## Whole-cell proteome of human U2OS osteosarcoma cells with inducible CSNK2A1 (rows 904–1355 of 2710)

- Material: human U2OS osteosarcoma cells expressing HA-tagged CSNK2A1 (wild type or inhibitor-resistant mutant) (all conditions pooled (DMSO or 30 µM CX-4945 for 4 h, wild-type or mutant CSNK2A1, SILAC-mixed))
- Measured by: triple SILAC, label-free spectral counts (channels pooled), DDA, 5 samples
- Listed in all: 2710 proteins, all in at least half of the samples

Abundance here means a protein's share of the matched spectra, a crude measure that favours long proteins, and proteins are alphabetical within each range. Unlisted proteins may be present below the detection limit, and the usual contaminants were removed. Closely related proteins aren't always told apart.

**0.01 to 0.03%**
gene,protein name
AAGAB,Alpha- and gamma-adaptin-binding protein p34
AATF,Protein AATF
ABCD3,ATP-binding cassette sub-family D member 3
ABCF2,ATP-binding cassette sub-family F member 2
ABHD14B,Putative protein-lysine deacylase ABHD14B
ACAA1,"3-ketoacyl-CoA thiolase, peroxisomal"
ACAA2,"3-ketoacyl-CoA thiolase, mitochondrial"
ACAD9,"Complex I assembly factor ACAD9, mitochondrial"
ACADM,"Medium-chain specific acyl-CoA dehydrogenase, mitochondrial"
ACBD3,Golgi resident protein GCP60
ACOT7,Cytosolic acyl coenzyme A thioester hydrolase
ACTBL2,Beta-actin-like protein 2
AIP,AH receptor-interacting protein
AKR7A2/AKR7L,Aflatoxin B1 aldehyde reductase member 2
ANK2/AFG3L2,Ankyrin-2
ANXA3,Annexin A3
AP1B1,AP-1 complex subunit beta-1
AP1M1/AP1M2,AP-1 complex subunit mu-1
AP3B1/AP3B2,AP-3 complex subunit beta-1
AP3D1,AP-3 complex subunit delta-1
APOBEC3C,DNA dC->dU-editing enzyme APOBEC-3C
ARF4,ADP-ribosylation factor 4
ARFGAP2,ADP-ribosylation factor GTPase-activating protein 2
ARHGAP1,Rho GTPase-activating protein 1
ARL6IP5,PRA1 family protein 3
ARPC4,Actin-related protein 2/3 complex subunit 4
ASPH,Aspartyl/asparaginyl beta-hydroxylase
ATAD2,ATPase family AAA domain-containing protein 2
ATP1B1,Sodium/potassium-transporting ATPase subunit beta-1
ATP2A1/ATP2A2/ATP2A3,Sarcoplasmic/endoplasmic reticulum calcium ATPase 1
ATP5F1D,"ATP synthase F(1) complex subunit delta, mitochondrial"
ATP5MF,"ATP synthase F(0) complex subunit f, mitochondrial"
ATP5MG,"ATP synthase F(0) complex subunit g, mitochondrial"
ATP5PB,"ATP synthase peripheral stalk subunit b, mitochondrial"
ATP5PD,"ATP synthase peripheral stalk subunit d, mitochondrial"
BAG2,BAG family molecular chaperone regulator 2
BAG6,Large proline-rich protein BAG6
BAX,Apoptosis regulator BAX
BCAP31,B-cell receptor-associated protein 31
BCCIP,BRCA2 and CDKN1A-interacting protein
BID,BH3-interacting domain death agonist
BLMH,Bleomycin hydrolase
BRIX1,Ribosome biogenesis protein BRX1 homolog
BSG,Basigin
BTF3,Transcription factor BTF3
BTF3L4,Transcription factor BTF3 homolog 4
BYSL,Bystin
CAPRIN1,Caprin-1
CAPZA2,F-actin-capping protein subunit alpha-2
CAT,Catalase
CAV1,Caveolin-1
CBX5,Chromobox protein homolog 5
CCAR1,Cell division cycle and apoptosis regulator protein 1
CD9,CD9 antigen
CDC42EP4,Cdc42 effector protein 4
CDH2,Cadherin-2
CDV3,Protein CDV3 homolog
CELF2/CELF1,CUGBP Elav-like family member 2
CLASP2,CLIP-associating protein 2
CLU,Clusterin
CNN2,Calponin-2
COLGALT1,Procollagen galactosyltransferase 1
COMT,Catechol O-methyltransferase
COPS3,COP9 signalosome complex subunit 3
COPS4,COP9 signalosome complex subunit 4
COPS8,COP9 signalosome complex subunit 8
COPZ1,Coatomer subunit zeta-1
CORO1B,Coronin-1B
COTL1,Coactosin-like protein
CPSF1,Cleavage and polyadenylation specificity factor subunit 1
CPSF3,Cleavage and polyadenylation specificity factor subunit 3
CSNK2A2,Casein kinase II subunit alpha'
CSNK2B,Casein kinase II subunit beta
CSRP2,Cysteine and glycine-rich protein 2
CSTF3,Cleavage stimulation factor subunit 3
CTBP2,C-terminal-binding protein 2
CTNNBL1,Beta-catenin-like protein 1
CTNND1,Catenin delta-1
CTSZ,Cathepsin Z
CUTA,Protein CutA
CYB5A,Cytochrome b5
CYC1,"Cytochrome c1, heme protein, mitochondrial"
DAG1,Dystroglycan 1
DAP3,Small ribosomal subunit protein mS29
DDAH1,"N(G),N(G)-dimethylarginine dimethylaminohydrolase 1"
DDX18,ATP-dependent RNA helicase DDX18
DDX19A/DDX25/DDX19B,ATP-dependent RNA helicase DDX19A
DENR,Density-regulated protein
DFFA,DNA fragmentation factor subunit alpha
DHRS7,Dehydrogenase/reductase SDR family member 7
DHX29,ATP-dependent RNA helicase DHX29
DHX30,ATP-dependent RNA helicase DHX30
DNAJA2,DnaJ homolog subfamily A member 2
DNAJB11,DnaJ homolog subfamily B member 11
DNAJB4,DnaJ homolog subfamily B member 4
DNAJC7,DnaJ homolog subfamily C member 7
DNAJC9,DnaJ homolog subfamily C member 9
DNM2,Dynamin-2
DNMT1,DNA (cytosine-5)-methyltransferase 1
DPF2,Zinc finger protein ubi-d4
DPM1,Dolichol-phosphate mannosyltransferase subunit 1
DSTN,Destrin
EBNA1BP2,Probable rRNA-processing protein EBP2
ECH1,"Delta(3,5)-Delta(2,4)-dienoyl-CoA isomerase, mitochondrial"
ECI1,"Enoyl-CoA delta isomerase 1, mitochondrial"
EDC4,Enhancer of mRNA-decapping protein 4
EFHD2/EFHD1,EF-hand domain-containing protein D2
EHD4,EH domain-containing protein 4
EIF2AK2,"Interferon-induced, double-stranded RNA-activated protein kinase"
EIF2B1,Translation initiation factor eIF2B subunit alpha
EIF2B2,Translation initiation factor eIF2B subunit beta
EIF2B4,Translation initiation factor eIF2B subunit delta
EIF2B5,Translation initiation factor eIF2B subunit epsilon
EIF3J,Eukaryotic translation initiation factor 3 subunit J
EIF4A2,Eukaryotic initiation factor 4A-II
EMG1,Ribosomal RNA small subunit methyltransferase NEP1
EPHA2,Ephrin type-A receptor 2
ERLIN1,Erlin-1
ERLIN2,Erlin-2
ERP44,Endoplasmic reticulum resident protein 44
EXOSC10,Exosome complex component 10
EXOSC2,Exosome complex component RRP4
EXOSC7,Exosome complex component RRP42
EZHIP,EZH inhibitory protein
FAF2,FAS-associated factor 2
FAHD1,"Oxaloacetate tautomerase FAHD1, mitochondrial"
FAM120A2P/FAM120A,Putative uncharacterized protein FAM120A2P
FDPS,Farnesyl pyrophosphate synthase
FIP1L1,Pre-mRNA 3'-end-processing factor FIP1
FLII,Protein flightless-1 homolog
FLOT1,Flotillin-1
GALNT2,Polypeptide N-acetylgalactosaminyltransferase 2
GBF1,Golgi-specific brefeldin A-resistance guanine nucleotide exchange factor 1
GEMIN5,Gem-associated protein 5
GET3,ATPase GET3
GIGYF2,GRB10-interacting GYF protein 2
GIPC1/GIPC3,PDZ domain-containing protein GIPC1
GLOD4,Glyoxalase domain-containing protein 4
GMPPA,Mannose-1-phosphate guanylyltransferase regulatory subunit alpha
GNAI3,Guanine nucleotide-binding protein G(i) subunit alpha-3
GNAO1,Guanine nucleotide-binding protein G(o) subunit alpha
GNB3/GNB1,Guanine nucleotide-binding protein G(I)/G(S)/G(T) subunit beta-3
GNL3,Guanine nucleotide-binding protein-like 3
GNPDA1,Glucosamine-6-phosphate deaminase 1
GNS,N-acetylglucosamine-6-sulfatase
GPX1,Glutathione peroxidase 1
GRSF1,G-rich sequence factor 1
GSDME,Gasdermin-E
GSPT1,Eukaryotic peptide chain release factor GTP-binding subunit ERF3A
GSPT2,Eukaryotic peptide chain release factor GTP-binding subunit ERF3B
GSR,"Glutathione reductase, mitochondrial"
GSTZ1,Maleylacetoacetate isomerase
H1-10,Histone H1.10
H2AZ1/H2AZ2,Histone H2A.Z
H2BC11/H2BC17/H2BC3/…,Histone H2B type 1-J
H3C1/H3-3A/H3-4/…,Histone H3.1
HARS1/HARS2,"Histidine--tRNA ligase, cytoplasmic"
HDAC1,Histone deacetylase 1
HDHD5,Haloacid dehalogenase-like hydrolase domain-containing 5
HEBP2,Heme-binding protein 2
HIBADH,"3-hydroxyisobutyrate dehydrogenase, mitochondrial"
HINT1,Adenosine 5'-monophosphoramidase HINT1
HIP1R,Huntingtin-interacting protein 1-related protein
HM13,Signal peptide peptidase
HMGA2,High mobility group protein HMGI-C
HP1BP3,Heterochromatin protein 1-binding protein 3
HS1BP3,HCLS1-binding protein 3
IDE,Insulin-degrading enzyme
IFI16,Gamma-interferon-inducible protein 16
IGF2R,Cation-independent mannose-6-phosphate receptor
IMPA1,Inositol monophosphatase 1
IPO11,Importin-11
IPO8,Importin-8
IQGAP3,Ras GTPase-activating-like protein IQGAP3
ITGA3,Integrin alpha-3
ITGAV,Integrin alpha-V
ITPA,Inosine triphosphate pyrophosphatase
KHDRBS3/KHDRBS1/KHDRBS2,"KH domain-containing, RNA-binding, signal transduction-associated protein 3"
KIF4A/KIF4B,Chromosome-associated kinesin KIF4A
KLC1,Kinesin light chain 1
KPNA3,Importin subunit alpha-4
KRT87P/KRT86,Putative keratin-87 protein
LAMTOR1,Ragulator complex protein LAMTOR1
LANCL2,LanC-like protein 2
LAS1L,Ribosomal biogenesis protein LAS1L
LBR,Delta(14)-sterol reductase LBR
LMCD1,LIM and cysteine-rich domains protein 1
LRRFIP1,Leucine-rich repeat flightless-interacting protein 1
LUC7L,Putative RNA-binding protein Luc7-like 1
LUC7L3,Luc7-like protein 3
LYPLA1,Acyl-protein thioesterase 1
LYPLA2,Acyl-protein thioesterase 2
MAGEB2/MAGEB4/MAGEB1/…,Melanoma-associated antigen B2
MAGOH/MAGOHB,Protein mago nashi homolog
MAP1B,Microtubule-associated protein 1B
MAP2K1,Dual specificity mitogen-activated protein kinase kinase 1
MAT2A/MAT1A,S-adenosylmethionine synthase isoform type-2
MAT2B,Methionine adenosyltransferase 2 subunit beta
MDC1,Mediator of DNA damage checkpoint protein 1
MEMO1,Protein MEMO1
METAP1,Methionine aminopeptidase 1
MRC2,C-type mannose receptor 2
MRE11,Double-strand break repair protein MRE11
MRPL1,Large ribosomal subunit protein uL1m
MRPL11,Large ribosomal subunit protein uL11m
MRPL4,Large ribosomal subunit protein uL4m
MRPL41,Large ribosomal subunit protein mL41
MRPL44,Large ribosomal subunit protein mL44
MRPS31,Small ribosomal subunit protein mS31
MRPS34,Small ribosomal subunit protein mS34
MRPS35,Small ribosomal subunit protein mS35
MT-CO2,Cytochrome c oxidase subunit 2
MTAP,S-methyl-5'-thioadenosine phosphorylase
MTHFD2,"Bifunctional methylenetetrahydrofolate dehydrogenase/cyclohydrolase, mitochondrial"
MYG1,MYG1 exonuclease
MYLK,"Myosin light chain kinase, smooth muscle"
NAGK,N-acetyl-D-glucosamine kinase
NAPA/NAPB,Alpha-soluble NSF attachment protein
NAXE,NAD(P)H-hydrate epimerase
NCBP1,Nuclear cap-binding protein subunit 1
NDRG1,Protein NDRG1
NDUFA9,"NADH dehydrogenase [ubiquinone] 1 alpha subcomplex subunit 9, mitochondrial"
NDUFS3,"NADH dehydrogenase [ubiquinone] iron-sulfur protein 3, mitochondrial"
NELFE,Negative elongation factor E
NHERF1,Na(+)/H(+) exchange regulatory cofactor NHE-RF1
NHLRC2,NHL repeat-containing protein 2
NIPSNAP1,Protein NipSnap homolog 1
NIT2,Omega-amidase NIT2
NME7,Nucleoside diphosphate kinase homolog 7
NOL9,Polynucleotide 5'-hydroxyl-kinase NOL9
NOLC1,Nucleolar and coiled-body phosphoprotein 1
NOSIP,Nitric oxide synthase-interacting protein
NPLOC4,Nuclear protein localization protein 4 homolog
NRBP1,Nuclear receptor-binding protein
NRDC,Nardilysin
NUBP2,Cytosolic Fe-S cluster assembly factor NUBP2
NUDCD3,NudC domain-containing protein 3
NUDT1,Oxidized purine nucleoside triphosphate hydrolase
NUP35,Nucleoporin NUP35
NUP62,Nuclear pore glycoprotein p62
NUP85,Nuclear pore complex protein Nup85
NXN,Nucleoredoxin
OCIAD1,OCIA domain-containing protein 1
OCIAD2,OCIA domain-containing protein 2
OGA,Protein O-GlcNAcase
OPA1,"Dynamin-like GTPase OPA1, mitochondrial"
OSBP,Oxysterol-binding protein 1
PAFAH1B2,Platelet-activating factor acetylhydrolase IB subunit alpha2
PALM2AKAP2,PALM2-AKAP2 fusion protein
PAPSS1,Bifunctional 3'-phosphoadenosine 5'-phosphosulfate synthase 1
PAPSS2,Bifunctional 3'-phosphoadenosine 5'-phosphosulfate synthase 2
PCNP,PEST proteolytic signal-containing nuclear protein
PDLIM4,PDZ and LIM domain protein 4
PDLIM7,PDZ and LIM domain protein 7
PEPD,Xaa-Pro dipeptidase
PEX19,Peroxisomal biogenesis factor 19
PFKL,"ATP-dependent 6-phosphofructokinase, liver type"
PGM2,Phosphopentomutase
PGRMC2,Membrane-associated progesterone receptor component 2
PIN4,Peptidyl-prolyl cis-trans isomerase NIMA-interacting 4
PKN2,Serine/threonine-protein kinase N2
PLPBP,Pyridoxal phosphate homeostasis protein
PLXNB2/PLXND1,Plexin-B2
PNPT1,"Polyribonucleotide nucleotidyltransferase 1, mitochondrial"
POLR2B,DNA-directed RNA polymerase II subunit RPB2
POR,NADPH--cytochrome P450 reductase
PPAT,Amidophosphoribosyltransferase
PPIF,"Peptidyl-prolyl cis-trans isomerase F, mitochondrial"
PPM1A,Protein phosphatase 1A
PPP1R12A,Protein phosphatase 1 regulatory subunit 12A
PPP1R13L,RelA-associated inhibitor
PPP1R18,Phostensin
PPP1R7,Protein phosphatase 1 regulatory subunit 7
PPP4C,Serine/threonine-protein phosphatase 4 catalytic subunit
PPT1,Palmitoyl-protein thioesterase 1
PRAF2,PRA1 family protein 2
PREP,Prolyl endopeptidase
PRKAA2/PRKAA1,5'-AMP-activated protein kinase catalytic subunit alpha-2
PRKAR2A,cAMP-dependent protein kinase type II-alpha regulatory subunit
PRPF4,U4/U6 small nuclear ribonucleoprotein Prp4
PRPF40A,Pre-mRNA-processing factor 40 homolog A
PRPS2/PRPS1L1/PRPS1,Ribose-phosphate pyrophosphokinase 2
PRPSAP2,Phosphoribosyl pyrophosphate synthase-associated protein 2
PRRC2C,Protein PRRC2C
PSMB7,Proteasome subunit beta type-7
PSMD14,26S proteasome non-ATPase regulatory subunit 14
PSMD7,26S proteasome non-ATPase regulatory subunit 7
PSMD8,26S proteasome non-ATPase regulatory subunit 8
PSMD9,26S proteasome non-ATPase regulatory subunit 9
PSPC1,Paraspeckle component 1
PTCD3,Small ribosomal subunit protein mS39
PTGES2,Prostaglandin E synthase 2
PTMA,Prothymosin alpha
PTPA,Serine/threonine-protein phosphatase 2A activator
PTPN23,Tyrosine-protein phosphatase non-receptor type 23
PWP2,Periodic tryptophan protein 2 homolog
QKI,KH domain-containing RNA-binding protein QKI
RAB18,Ras-related protein Rab-18
RAB38/RAB32,Ras-related protein Rab-38
RAB8A,Ras-related protein Rab-8A
RAD21,Double-strand-break repair protein rad21 homolog
RAD23A,UV excision repair protein RAD23 homolog A
RAD50,DNA repair protein RAD50
RALA,Ras-related protein Ral-A
RANBP2,E3 SUMO-protein ligase RanBP2
RBBP7,Histone-binding protein RBBP7
RBM3,RNA-binding protein 3
RBM4B/RBM4,RNA-binding protein 4B
RBP1,Retinol-binding protein 1
RELA,Transcription factor p65
REXO2,"Oligoribonuclease, mitochondrial"
RFC2,Replication factor C subunit 2
RFC3,Replication factor C subunit 3
RFC5,Replication factor C subunit 5
RHOG,Rho-related GTP-binding protein RhoG
RIC8A,Chaperone Ric-8A
RPA1,Replication protein A 70 kDa DNA-binding subunit
RPA3,Replication protein A 14 kDa subunit
RPAP3,RNA polymerase II-associated protein 3
RPL10/RPL10L,Large ribosomal subunit protein uL16
RPL23A,Large ribosomal subunit protein uL23
RPL26/RPL26L1,Large ribosomal subunit protein uL24
RPL28,Large ribosomal subunit protein eL28
RPL35A,Large ribosomal subunit protein eL33
RPL36,Large ribosomal subunit protein eL36
RPS14,Small ribosomal subunit protein uS11
RPS20,Small ribosomal subunit protein uS10
RPS21,Small ribosomal subunit protein eS21
RPS25,Small ribosomal subunit protein eS25
RPS26/RPS26P11,Small ribosomal subunit protein eS26
RPS27,Small ribosomal subunit protein eS27
RPS28,Small ribosomal subunit protein eS28
RRP9,U3 small nucleolar RNA-interacting protein 2
RRS1,Ribosome biogenesis regulatory protein homolog
RSF1,Remodeling and spacing factor 1
RSU1,Ras suppressor protein 1
SACM1L,Phosphatidylinositol-3-phosphatase SAC1
SAE1,SUMO-activating enzyme subunit 1
SAMHD1,Deoxynucleoside triphosphate triphosphohydrolase SAMHD1
SART3,"Spliceosome associated factor 3, U4/U6 recycling protein"
SCRIB,Protein scribble homolog
SCYL1,N-terminal kinase-like protein
SDC1,Syndecan-1
SEC23B,Protein transport protein Sec23B
SEH1L,Nucleoporin SEH1
SGTA,Small glutamine-rich tetratricopeptide repeat-containing protein alpha
SH3GL1/SH3GL2,Endophilin-A2
SHC1,SHC-transforming protein 1
SLC16A1,Monocarboxylate transporter 1
SLC1A5,Neutral amino acid transporter B(0)
SLC25A10,Mitochondrial dicarboxylate carrier
SLC2A1,"Solute carrier family 2, facilitated glucose transporter member 1"
SLC39A14,Metal cation symporter ZIP14
SMAP,Small acidic protein
SMARCA5,SWI/SNF-related matrix-associated actin-dependent regulator of chromatin subfamily A member 5
SMARCE1,SWI/SNF-related matrix-associated actin-dependent regulator of chromatin subfamily E member 1
SMC4,Structural maintenance of chromosomes protein 4
SMN1,Survival motor neuron protein
SNAP23,Synaptosomal-associated protein 23
SNAP91/PICALM,Clathrin coat assembly protein AP180
SNRNP40,U5 small nuclear ribonucleoprotein 40 kDa protein
SNRPB/SNRPN,Small nuclear ribonucleoprotein-associated proteins B and B'
SNRPC,U1 small nuclear ribonucleoprotein C
SNRPD2,Small nuclear ribonucleoprotein Sm D2
SNRPD3,Small nuclear ribonucleoprotein Sm D3
SNRPE,Small nuclear ribonucleoprotein E
SNU13,NHP2-like protein 1
SNX2,Sorting nexin-2
SNX6,Sorting nexin-6
SNX8,Sorting nexin-8
SOD2,"Superoxide dismutase [Mn], mitochondrial"
SPAG9,C-Jun-amino-terminal kinase-interacting protein 4
SRM,Spermidine synthase
SRSF5,Serine/arginine-rich splicing factor 5
SRSF7,Serine/arginine-rich splicing factor 7
SRSF9,Serine/arginine-rich splicing factor 9
STOM,Stomatin
STT3A,Dolichyl-diphosphooligosaccharide--protein glycosyltransferase subunit STT3A
STT3B,Dolichyl-diphosphooligosaccharide--protein glycosyltransferase subunit STT3B
SUMF2,Inactive C-alpha-formylglycine-generating enzyme 2
SUPT5H,Transcription elongation factor SPT5
SYMPK,Symplekin
SYNPO,Synaptopodin
TAF15,TATA-binding protein-associated factor 2N
TAGLN,Transgelin
TATDN1,Deoxyribonuclease TATDN1
TBCB,Tubulin-folding cofactor B
TBCE,Tubulin-specific chaperone E
TCERG1,Transcription elongation regulator 1
TEX10,Testis-expressed protein 10
TFG,Protein TFG
THOC2,THO complex subunit 2
THOC6,THO complex subunit 6
THOP1,Thimet oligopeptidase
THUMPD1,THUMP domain-containing protein 1
TIAL1,Nucleolysin TIAR
TIMM44,Mitochondrial import inner membrane translocase subunit TIM44
TIMM50,Mitochondrial import inner membrane translocase subunit TIM50
TJP2,Tight junction protein 2
TMED4/TMED9,Transmembrane emp24 domain-containing protein 4
TMOD3,Tropomodulin-3
TNKS1BP1,182 kDa tankyrase-1-binding protein
TNPO3,Transportin-3
TOMM22,Mitochondrial import receptor subunit TOM22 homolog
TOMM34,Mitochondrial import receptor subunit TOM34
TOR1AIP1,Torsin-1A-interacting protein 1
TP53BP1,TP53-binding protein 1
TPD52,Tumor protein D52
TPD52L2,Tumor protein D54
TPM1,Tropomyosin alpha-1 chain
TPM4,Tropomyosin alpha-4 chain
TPP1,Tripeptidyl-peptidase 1
TPP2,Tripeptidyl-peptidase 2
TRIP13,Pachytene checkpoint protein 2 homolog
TRMT1,tRNA (guanine(26)-N(2))-dimethyltransferase
TRMT112,Multifunctional methyltransferase subunit TRM112-like protein
TSFM,"Elongation factor Ts, mitochondrial"
TSNAX,Translin-associated protein X
TSPYL5,Testis-specific Y-encoded-like protein 5
TTLL12,Tubulin--tyrosine ligase-like protein 12
TUBA3C/TUBA3D/TUBA3E,Tubulin alpha-3C chain
TUBB8,Tubulin beta-8 chain
TXNDC17,Thioredoxin domain-containing protein 17
U2SURP,U2 snRNP-associated SURP motif-containing protein
UBA2,SUMO-activating enzyme subunit 2
UBA3,NEDD8-activating enzyme E1 catalytic subunit
UBE2D3/UBE2D2,Ubiquitin-conjugating enzyme E2 D3
UBE2L5/UBE2L3,Ubiquitin-conjugating enzyme E2 L5
UBLCP1,Ubiquitin-like domain-containing CTD phosphatase 1
UBQLN1,Ubiquilin-1
UBR4,E3 ubiquitin-protein ligase UBR4
UBXN1,UBX domain-containing protein 1
UCHL3,Ubiquitin carboxyl-terminal hydrolase isozyme L3
UFD1,Ubiquitin recognition factor in ER-associated degradation protein 1
UQCR10,Cytochrome b-c1 complex subunit 9
UQCRFS1P1/UQCRFS1,Putative cytochrome b-c1 complex subunit Rieske-like protein 1
USP39,Ubiquitin carboxyl-terminal hydrolase 39
VPS26A,Vacuolar protein sorting-associated protein 26A
VTA1,Vacuolar protein sorting-associated protein VTA1 homolog
WARS1,"Tryptophan--tRNA ligase, cytoplasmic"
WDR18,WD repeat-containing protein 18
WDR36,WD repeat-containing protein 36
WDR77,Methylosome protein WDR77
XPNPEP1,Xaa-Pro aminopeptidase 1
XPO5,Exportin-5
XPO7,Exportin-7
XPOT,Exportin-T
XRN2,5'-3' exoribonuclease 2
YKT6,Synaptobrevin homolog YKT6
YTHDF2,YTH domain-containing family protein 2
ZNF207,BUB3-interacting and GLEBS motif-containing protein ZNF207
ZW10,Centromere/kinetochore protein zw10 homolog